**Putative ATPase (BT_3490) in Bacteroides thetaiotaomicron**

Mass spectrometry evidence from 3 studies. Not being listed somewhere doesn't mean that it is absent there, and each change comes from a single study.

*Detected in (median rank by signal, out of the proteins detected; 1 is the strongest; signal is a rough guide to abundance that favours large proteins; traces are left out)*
* cultured cells | rank 730 of 2100 (2 studies, 350 to 1100)
* cultured cells (Bacteroides thetaiotaomicron with Agathobacter rectalis) | rank 1000 of 2000 (1 study)

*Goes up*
* Bacteroides thetaiotaomicron VPI-5482 cultures in minimal medium; egg-white protein vs glucose as sole carbon source: 1.8-fold (n=3)
* Bacteroides thetaiotaomicron VPI-5482 cultures in minimal medium; mucin vs glucose as sole carbon source: 2.5-fold (n=3)